# Homo sapiens Voltage-dependent R-type calcium channel subunit alpha-1E (CACNA1E) [Q15878]

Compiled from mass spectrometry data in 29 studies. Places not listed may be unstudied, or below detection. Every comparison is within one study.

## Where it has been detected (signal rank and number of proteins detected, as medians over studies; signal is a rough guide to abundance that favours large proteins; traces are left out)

- CA1 region of hippocampus | #1100 of 5300 (1 study)
- prefrontal cortex | #1500 of 8500 (1 study)
- perirhinal cortex | #1400 of 4900 (1 study)
- LPS141 cells | #1600 of 6600 (1 study)
- SK-MEL-2 cells | #1600 of 6600 (1 study)
- SK-MEL-147 cells | #1900 of 8000 (1 study)
- BLM cells | #1900 of 7700 (1 study)
- NCI-H2030 cells | #1900 of 6200 (1 study)
- entorhinal cortex | #1900 of 4800 (1 study)
- femoral artery | #1800 of 3600 (1 study)
- iPSC-derived cortical neurons | #2200 of 4600 (1 study)
- temporal cortex | #2200 of 4800 (2 studies, 1800 to 2700)
- hippocampus | #2400 of 4800 (3 studies, 1100 to 3000)
- cerebral cortex | #2700 of 5500 (4 studies, 2300 to 4300)
- cerebellum | #2300 of 3900 (1 study)
- IMR-32 cells | #2100 of 3200 (1 study)
- iPSC-derived neurons | #3300 of 7500 (2 studies, 2800 to 3800)
- white matter | #3400 of 6900 (1 study)
- NCI-H1975 cells | #4100 of 7900 (1 study)
- dentate gyrus | #3200 of 4900 (1 study)
- iPSC-derived dopaminergic neurons | #5200 of 8800 (1 study)

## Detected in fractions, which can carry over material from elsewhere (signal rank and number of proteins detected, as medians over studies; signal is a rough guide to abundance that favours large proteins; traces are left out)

- IMR-90 cells, soluble fraction | #740 of 7100 (1 study)
- MCF-12F cells, mitochondria | #580 of 2100 (1 study)
- angular gyrus, sarkosyl-insoluble fraction | #1500 of 7500 (1 study)
- cerebral cortex, synaptoneurosomes | #1300 of 5400 (1 study)

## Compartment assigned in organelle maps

- nucleus (UniProt gives membrane) | NCI-H1975 cells
- plasma membrane | iNeurons

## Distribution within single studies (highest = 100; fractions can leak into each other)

- SK-MEL-2 cells 100, SK-MEL-147 cells 89, Jurkat cells 85, NCI-H2030 cells 85, down to K562 cells 14

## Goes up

- 10-week cortical organoids differentiated from human induced pluripotent stem cells vs human induced pluripotent stem cells (UCLiOO017-A-1 line) | cortical organoids (IDMA medium) vs undifferentiated iPSCs | quantified only in IDMA organoid (n=3)
- human hiPSC-derived Ngn2-induced neurons vs human hiPSCs | Ngn2-induced neurons (18 days) vs hiPSCs | 10-fold (n=2)
- human iPSC-derived NGN2-induced glial-free excitatory neurons (igNeurons) differentiated from iPSCs | 9 days of differentiation vs undifferentiated iPSCs | quantified only in Day 9 (n=3)
- human iPSC-derived NGN2-induced glial-free excitatory neurons (igNeurons) differentiated from iPSCs | day 15 vs day 9 of differentiation | 1.7-fold (n=3)
- human iPSC-derived NGN2-induced glial-free excitatory neurons (igNeurons) differentiated from iPSCs | day 40 neurons vs undifferentiated iPSCs | quantified only in Day 40 (n=3)
- human iPSC-derived cells carrying doxycycline-inducible NGN2, cultured feeder-free | day 7 of neuronal induction vs undifferentiated iPSCs | quantified only in Day 7 neurons (n=3)
- human iPSC-derived cells carrying doxycycline-inducible NGN2, cultured feeder-free | day 14 of neuronal induction vs undifferentiated iPSCs | quantified only in Day 14 neurons (n=3)

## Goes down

- human iPSC-derived (KOLF2.1J) neurons differentiated for 21 days | HSV-1 (MOI 1, 5 days) vs mock infection | 1.6-fold (n=3)